== Oryctolagus cuniculus DHTKD1 Dehydrogenase E1 and transketolase domain containing 1 [G1SWY2] ==

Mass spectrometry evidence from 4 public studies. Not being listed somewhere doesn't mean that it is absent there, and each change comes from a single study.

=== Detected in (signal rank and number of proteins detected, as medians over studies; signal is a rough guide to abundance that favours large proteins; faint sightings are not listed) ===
- liver: #470 of 800 (2 studies, 460 to 480)
- liver (Oryctolagus cuniculus with Rabbit haemorrhagic disease virus): #740 of 1200 (1 study)
- heart left ventricle: #1600 of 4300 (1 study)